Title: RAB33B – RAB33B, member RAS oncogene family, Sus scrofa

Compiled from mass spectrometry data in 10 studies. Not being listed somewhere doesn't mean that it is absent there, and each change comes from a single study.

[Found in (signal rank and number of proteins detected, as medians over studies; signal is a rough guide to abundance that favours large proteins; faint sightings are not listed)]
  lung: no. 73 of 4600 (1 study)
  duodenum: no. 110 of 3500 (1 study)
  stomach fundus: no. 150 of 2400 (1 study)
  ileum: no. 190 of 3300 (1 study)
  liver: no. 250 of 5600 (1 study)
  distal colon: no. 200 of 3200 (1 study)
  pituitary gland: no. 280 of 6400 (1 study)
  stomach pylorus: no. 220 of 3000 (1 study)
  jejunum: no. 500 of 3500 (1 study)
  cerebral cortex: no. 620 of 4600 (1 study)
  proximal colon: no. 860 of 3500 (1 study)
  caudate nucleus: no. 1100 of 5100 (1 study)
  cecum: no. 1500 of 3500 (1 study)
  pancreas: no. 2000 of 6500 (2 studies, 1500 to 2500)
  anterior pituitary cells: no. 3000 of 6400 (1 study)
  pancreatic ductal organoids: no. 3500 of 8300 (1 study)
  lung: no. 3300 of 6100 (1 study)